Uncharacterized protein (HIP1R), Gallus gallus [A0A1D5PCR1]

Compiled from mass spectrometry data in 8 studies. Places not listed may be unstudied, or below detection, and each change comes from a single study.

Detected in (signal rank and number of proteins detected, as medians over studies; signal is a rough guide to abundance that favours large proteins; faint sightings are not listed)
DT40 cells; rank 1300 of 5100 (2 studies, 1200 to 1500)
liver; rank 1800 of 5300 (1 study)
brain; rank 3600 of 6300 (1 study)
midbrain; rank 3600 of 5800 (1 study)
bursa of Fabricius (Gallus gallus with Reticuloendotheliosis virus); rank 3700 of 5600 (1 study)
chondrogenic micromass culture; rank 3800 of 5900 (1 study)

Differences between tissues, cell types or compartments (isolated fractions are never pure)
migrasomes (collagen) vs cell body, in Gallus gallus embryo cells: 2.1-fold lower (n=3)
migrasomes (trypsin) vs cell body, in Gallus gallus embryo cells: 2.1-fold lower (n=2)